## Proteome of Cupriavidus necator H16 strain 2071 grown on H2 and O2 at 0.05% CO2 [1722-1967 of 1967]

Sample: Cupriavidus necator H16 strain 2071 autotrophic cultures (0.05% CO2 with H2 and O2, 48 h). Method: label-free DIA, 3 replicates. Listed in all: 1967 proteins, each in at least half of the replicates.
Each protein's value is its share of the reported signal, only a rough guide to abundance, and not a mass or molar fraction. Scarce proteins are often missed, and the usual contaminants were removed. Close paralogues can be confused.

| symbol | name | amount (ppm) |
| --- | --- | --- |
| H16_A0366 | Methyltransferase | 21 |
| H16_B0826 | Glutamine cyclotransferase | 21 |
| H16_A2216 | SAM-dependent methyltransferase | 21 |
| soxZ | Sulfur oxidation protein (SoxZ) | 21 |
| coxN | Cytochrome c oxidase subunit 1 | 21 |
| H16_A2492 | Hypothetical membrane associated protein | 21 |
| folA2 | Dihydrofolate reductase | 21 |
| H16_A0708 | Metallophos domain-containing protein | 21 |
| H16_B0592 | Uncharacterized protein | 21 |
| modA | ABC-type transporter, periplasmic component: MolT family | 21 |
| H16_B0194 | BOF domain-containing protein | 21 |
| H16_A1555 | Probable extra-cytoplasmic solute receptor | 21 |
| phoD | Phosphodiesterase/alkaline phosphatase D | 21 |
| soxX | Sulfur oxidation protein (SoxX) | 21 |
| H16_A2833 | Predicted thioesterase | 21 |
| H16_A3720 | Putative component of transporter, tripartite tricarboxylate transport (TTT) family | 21 |
| gspM | General secretion pathway protein M | 21 |
| H16_A2190 | Uncharacterized protein | 21 |
| H16_A3148 | VOC domain-containing protein | 21 |
| phy | Prolyl 4-hydroxylase alpha subunit | 20 |
| H16_A3156 | Putative competence-damage protein | 20 |
| H16_A3624 | General stress protein 17O | 20 |
| H16_A0243 | Hydroxymethylpyrimidine/phosphomethylpyrimidine kinase | 20 |
| H16_B0756 | Enoyl-CoA hydratase | 20 |
| lolE | ABC-type transporter involved in lysophospholipase L1 biosynthesis, permease component | 20 |
| pilC | Type IV pilus assembly protein PilC | 20 |
| birA | Biotin--[biotin carboxyl-carrier protein] ligase | 20 |
| moaC | Cyclic pyranopterin monophosphate synthase | 20 |
| mnmC | tRNA 5-methylaminomethyl-2-thiouridine biosynthesis bifunctional protein MnmC | 20 |
| H16_A0205 | Transcriptional regulator, LysR-family | 19 |
| fdhD1 | Sulfur carrier protein FdhD | 19 |
| PHG175 | SWIM-type domain-containing protein | 19 |
| H16_B0192 | Tad_C domain-containing protein | 19 |
| H16_A3311 | Enoyl-CoA hydratase | 19 |
| phcR | Histidine kinase | 19 |
| H16_B0316 | Uncharacterized protein | 19 |
| H16_B0844 | Probable extra-cytoplasmic solute receptor | 19 |
| H16_B1000 | Methanethiol oxidase | 19 |
| folC | Dihydrofolate synthase/folylpolyglutamate synthase | 19 |
| H16_B1036 | Transcriptional regulator, GntR-family | 19 |
| crp1 | Transcriptional regulator, CRP-family | 19 |
| H16_A0132 | ABC-type transporter, periplasmic component | 19 |
| rlmJ | Ribosomal RNA large subunit methyltransferase J | 19 |
| prpC2 | Citrate synthase | 19 |
| H16_A2872 | DUF1439 domain-containing protein | 19 |
| rsmI | Ribosomal RNA small subunit methyltransferase I | 19 |
| H16_B0825 | Lipoprotein | 18 |
| H16_B1600 | ABC-type transporter, periplasmic component | 18 |
| H16_A1418 | ABC-type transporter, ATPase component: HAAT family | 18 |
| H16_B1090 | Patatin-like phospholipase | 18 |
| H16_B2396 | DUF938 domain-containing protein | 18 |
| ftsQ | Cell division protein FtsQ | 18 |
| rnc | Ribonuclease 3 | 18 |
| acrC5 | Cation/multidrug efflux system outer membrane porin | 17 |
| mobA | Molybdenum cofactor guanylyltransferase | 17 |
| erpA | Putative iron-sulfur cluster insertion protein ErpA | 17 |
| phhS | Sensor protein QseC | 17 |
| pmsR | Peptide methionine sulfoxide reductase MsrB | 17 |
| H16_A3368 | Transcriptional regulator, LysR-family | 17 |
| PHG069 | Uncharacterized protein | 17 |
| H16_A2283 | Lipoprotein | 17 |
| H16_A2644 | Tetratricopeptide repeat protein | 17 |
| H16_A0777 | DUF1854 domain-containing protein | 17 |
| H16_A1670 | DNA helicase | 17 |
| H16_A1268 | Predicted aminoglycoside phosphotransferase | 17 |
| H16_B2390 | Hypothetical membrane associated protein | 17 |
| H16_A0938 | ABC-type transporter, ATPase component: CUT2 family | 17 |
| ku | Non-homologous end joining protein Ku | 17 |
| rpmG | Large ribosomal subunit protein bL33 | 17 |
| H16_A0089 | Transcriptional regulator, MerR-family | 17 |
| H16_A0977 | Pilus assembly protein | 17 |
| H16_B2176 | Predicted transmembrane exporter protein | 17 |
| H16_A2118 | O-Sialoglycoprotein endopeptidase | 17 |
| H16_A1201 | Putative translation factor (SUA5) | 17 |
| hoxM | Hydrogenase expression/formation protein HoxM | 17 |
| cysB | Transcriptional regulator, LysR-family | 17 |
| H16_A2152 | Short chain dehydrogenase | 16 |
| bcp | Peroxiredoxin | 16 |
| H16_B2166 | Ferritin-like domain-containing protein | 16 |
| tadC3 | Flp pilus assembly protein TadC | 16 |
| ansB | L-Asparaginase | 16 |
| ihfB | Integration host factor subunit beta | 16 |
| catD2 | 3-Oxoadipate enol-lactone hydrolase | 16 |
| H16_B1862 | Rhodanese-related sulfurtransferase | 16 |
| H16_A2975 | EVE domain-containing protein | 16 |
| H16_A2574 | Predicted methyltransferase | 15 |
| H16_A3623 | Zn-dependent hydrolase / glyoxylase | 15 |
| H16_A2830 | Hypothetical membrane associated protein | 15 |
| H16_B1239 | Long-chain-fatty-acid--CoA ligase | 15 |
| H16_A2710 | Peptidase, M48 family | 15 |
| cysK2 | Cysteine synthase | 15 |
| H16_A2785 | RNA-binding S4 domain-containing protein | 15 |
| H16_A2322 | ATPase | 15 |
| H16_B1765 | Dihydrolipoamide dehydrogenase (E3) | 14 |
| H16_A3653 | ABC-type transporter, ATPase and permease components | 14 |
| H16_A3005 | Putative aylformamidase | 14 |
| ihfA | Integration host factor subunit alpha | 14 |
| H16_B0098 | tRNA_edit domain-containing protein | 14 |
| pfs | Adenosylhomocysteine nucleosidase | 14 |
| rsmG | Ribosomal RNA small subunit methyltransferase G | 14 |
| H16_A1329 | Predicted thioesterase | 14 |
| gspE | Type II secretion system protein E | 14 |
| ybeY | Endoribonuclease YbeY | 14 |
| H16_A2116 | Type-4 uracil-DNA glycosylase | 14 |
| H16_A2935 | Hypothetical membrane associated protein | 14 |
| tolR | Biopolymer transport protein | 14 |
| H16_A1532 | PaaI family thioesterase | 14 |
| H16_A3561 | Hydantoin racemase | 14 |
| H16_A1023 | Truncated hemoglobin | 14 |
| H16_A2548 | Protein-arginine rhamnosyltransferase | 13 |
| H16_A2685 | Parvulin-like peptidyl-prolyl isomerase | 13 |
| H16_B1889 | Transcriptional regulator, IclR-family | 13 |
| H16_A1108 | Lipoprotein transmembrane | 13 |
| corA1 | Putative Mg2+ and Co2+ transporter | 13 |
| H16_B1024 | Transporter of the major facilitator superfamily | 13 |
| coxG1 | Carbon monoxide dehydrogenase homolog, subunit G | 13 |
| H16_A1882 | Asp-tRNA Asn / Glu-tRNA Gln amidotransferase A subunit or related amidase | 13 |
| H16_B2102 | Universal stress protein, UspA family | 13 |
| H16_A3079 | ATPase involved in DNA replication initiation | 13 |
| H16_A0418 | Hypothetical membrane associated protein | 13 |
| coxR | Putative chaperone-like ATPase, involved in protein complex assembly | 12 |
| treA | Neutral trehalase | 12 |
| H16_A1738 | Transcriptional regulator, LysR-family | 12 |
| H16_A1534 | Ribulose-5-phosphate 4-epimerase or aldolase | 12 |
| H16_A1326 | TRAP-type transporter, small permease component | 12 |
| H16_A0310 | Transcriptional regulator, GntR-family | 12 |
| H16_B0748 | Probable extra-cytoplasmic solute receptor | 12 |
| H16_A0261 | Uncharacterized protein | 12 |
| ampC2 | Beta-lactamase class C | 12 |
| H16_A2591 | Ferredoxin | 12 |
| anmK | Anhydro-N-acetylmuramic acid kinase | 12 |
| H16_A2916 | UPF0301 protein H16_A2916 | 12 |
| H16_A1466 | Squalene/phytoene synthase | 12 |
| H16_A3350 | Probable extra-cytoplasmic solute receptor | 12 |
| H16_A0232 | Aldehyde dehydrogenase | 12 |
| H16_B1250 | 5-Carboxymethyl-2-hydroxymuconate isomerase | 12 |
| copZ | Copper chaperone, heavy metal ion binding | 12 |
| H16_A3428 | Probable extra-cytoplasmic solute receptor | 12 |
| H16_B0285 | Transcriptional regulator, GntR-family | 11 |
| H16_A2910 | Bis(5'-nucleosyl)-tetraphosphatase (symmetrical) | 11 |
| fruA | Phosphotransferase system, fructose-specific component IIA | 11 |
| H16_A1273 | DUF2950 domain-containing protein | 11 |
| moaE | Molybdopterin synthase catalytic subunit | 11 |
| PHG342 | SCP domain-containing protein | 11 |
| H16_B1767 | Putative oxidoreductase | 11 |
| H16_B1936 | Transcriptional regulator, LysR-family | 11 |
| H16_A2693 | FGE-sulfatase domain-containing protein | 11 |
| H16_A1257 | Transcriptional regulator, GntR-family | 11 |
| H16_B1008 | Alkylphosphonate uptake | 11 |
| mutL | DNA mismatch repair protein MutL | 11 |
| H16_A2727 | GatB/YqeY domain-containing protein | 10 |
| H16_A2094 | DUF2817 domain-containing protein | 10 |
| H16_B2238 | Universal stress protein, UspA family | 10 |
| H16_A0958 | Uncharacterized protein | 10 |
| H16_A1617 | ACT domain-containing protein | 10 |
| H16_B0126 | Transcriptional regulator, GntR-family | 10 |
| H16_B2019 | Uncharacterized protein | 10 |
| H16_B0191 | Conserved hypothetical membrane associated protein | 10 |
| H16_A0187 | Uncharacterized conserved protein containing prolyl-tRNA synthetase domain | 10 |
| mvpA | Ribonuclease VapC | 10 |
| uppP | Undecaprenyl-diphosphatase | 10 |
| H16_A3168 | UDP-N-acetylmuramate--alanine ligase | 9.9 |
| tag | DNA-3-methyladenine glycosylase I | 9.9 |
| H16_B1641 | Formyl transferase | 9.9 |
| mccF | Putative muramoyl-tetrapeptide carboxypeptidase,homologs of microcin C7 resistance protein MccF | 9.9 |
| otnI | 2-oxo-tetronate isomerase | 9.7 |
| H16_A3530 | Transcriptional regulator, AsnC-family | 9.6 |
| H16_B0220 | Conserved hypothetical membrane associated protein | 9.5 |
| eda | 2-dehydro-3-deoxy-phosphogluconate aldolase | 9.4 |
| H16_B0320 | Transcriptional regulator, DeoR-family | 9.4 |
| H16_A0742 | MFS transporter, ACS family | 9.3 |
| H16_A1120 | Cytochrome c553 | 9.3 |
| msrP | Protein-methionine-sulfoxide reductase catalytic subunit MsrP | 9.2 |
| H16_B2563 | Response regulator, OmpR-family | 9.1 |
| cobU | Adenosylcobinamide kinase | 9.1 |
| tadC2 | Flp pilus assembly protein TadC | 9 |
| pdxA2 | 4-Hydroxythreonine-4-phosphate dehydrogenase | 8.7 |
| H16_A2609 | Hypothetical membrane associated protein | 8.7 |
| H16_B1876 | Transcriptional regulator | 8.6 |
| H16_A1330 | Transcriptional regulator, LuxR-family | 8.6 |
| H16_A0613 | Transcriptional regulator, TetR/AcrR-family | 8.4 |
| H16_B0930 | DUF2880 domain-containing protein | 8.4 |
| H16_A1043 | ABC-type transporter, periplasmic component: HAAT family | 8.3 |
| catC2 | Muconolactone Delta-isomerase | 8.3 |
| H16_B0210 | Phosphohistidine phosphatase SixA | 8.2 |
| H16_B0873 | Gentisate 1,2-dioxygenase | 8.2 |
| H16_A1292 | ATP-dependent transcriptional regulator,MalT-family | 8.2 |
| H16_A3191 | Probable extra-cytoplasmic solute receptor | 8.1 |
| H16_B0108 | Predicted signal transduction protein containinga membrane domain, an EAL and a GGDEF domain | 8.1 |
| xdhA1 | Xanthine dehydrogenase, iron-sulfur cluster and FAD-binding subunit A | 7.8 |
| H16_A0806 | Nucleobase:cation symporter 2 (NCS2) family transporter | 7.7 |
| H16_B1374 | Transcriptional regulator, LysR-family | 7.7 |
| gmhA2 | Phosphoheptose isomerase | 7.7 |
| ppk | Polyphosphate kinase | 7.7 |
| pssA | CDP-diacylglycerol--serine O-phosphatidyltransferase | 7.7 |
| H16_A2154 | Transcriptional regulator, IclR-family | 7.6 |
| nfnB | p-Nitrobenzoate reductase | 7.5 |
| H16_A3023 | Nucleoside-diphosphate-sugar epimerase | 7.4 |
| H16_A0219 | Peptidase family M48 | 7.4 |
| H16_A0465 | Acyl-CoA hydrolase | 7.4 |
| H16_B1921 | Hydrolase isochorismatase family | 7.3 |
| H16_B0757 | Dioxygenase related to 2-nitropropane dioxygenase | 7.3 |
| H16_A3391 | DNA helicase | 7.3 |
| sbcC | DNA repair exonuclease, SbcC | 7.1 |
| H16_A3295 | ABC-type transporter, ATPase component: PepT family | 7 |
| H16_A2767 | Membrane-bound serine protease, S49 family | 6.8 |
| pilF | Type IV pilus biogenesis protein PilF | 6.8 |
| H16_A3560 | Uncharacterized protein | 6.8 |
| H16_B0578 | Transcriptional regulator, LysR-family | 6.7 |
| H16_B2439 | Probable extra-cytoplasmic solute receptor | 6.7 |
| lipA | Lipoyl synthase | 6.6 |
| H16_A0884 | Non-specific serine/threonine protein kinase | 6.6 |
| H16_A2067 | Transmembrane protein | 6.6 |
| mnmA | tRNA-specific 2-thiouridylase MnmA | 6.4 |
| H16_A3174 | Znf/thioredoxin_put domain-containing protein | 6.2 |
| H16_A0164 | Zn-dependent hydrolase including glyoxylase | 6.2 |
| H16_B0749 | Transcriptional regulator, IclR-family | 6 |
| H16_A1271 | PPK2 domain-containing protein | 6 |
| H16_B0105 | Ferredoxin | 5.8 |
| ruvA | Holliday junction branch migration complex subunit RuvA | 5.8 |
| H16_B1256 | Transcriptional regulator, TetR/AcrR-family | 5.8 |
| H16_B0857 | Polyketide cyclase | 5.7 |
| PHG168 | DUF2813 domain-containing protein | 5.5 |
| H16_B0991 | Probable extra-cytoplasmic solute receptor | 5.5 |
| H16_A0303 | UPF0250 protein H16_A0303 | 5.4 |
| H16_A0577 | ABC-type transporter, periplasmic component: HAAT family | 5.4 |
| H16_B2308 | Probable extra-cytoplasmic solute receptor | 5.3 |
| hutG2 | N-Formylglutamate amidohydrolase | 5 |
| acrC10 | Cation/multidrug efflux system outer membrane porin | 5 |
| lptA | Lipopolysaccharide export system protein LptA | 5 |
| H16_B1372 | Predicted acyl-CoA transferase/carnitine dehydratase | 4.9 |
| H16_A3658 | ABC-type transporter, permease component | 4.8 |
| H16_B1737 | Transcriptional regulator, LysR-family | 4.8 |
| greA2 | Transcription elongation factor GreA | 4.8 |
| H16_B1613 | MoxR-like ATPase | 4.4 |
| kefC1 | Kef-type K+ transport system, membrane and NAD-binding component | 4.3 |
| H16_A3529 | Acetyltransferase | 4.3 |
| H16_A2488 | Reverse transcriptase (RNA-dependent DNA polymerase) | 4.1 |
| H16_A3589 | Acetylornithine deacetylase/succinyl-diaminopimelate desuccinylase deacylase | 3.5 |
| H16_B0760 | Fructose-2,6-bisphosphatase | 3.4 |
| H16_A2271 | Uncharacterized protein | 3.2 |
| gspF | General secretion pathway protein F | 2.8 |
| H16_A1578 | Transcriptional regulator, LysR-family | 2.8 |
| H16_B1942 | Amidohydro_3 domain-containing protein | 2.4 |
| H16_B1128 | ABC-type transporter, periplasmic component: PepT family | 1.8 |
| bdxA | Benzoyl-CoA oxygenase component A | 1.7 |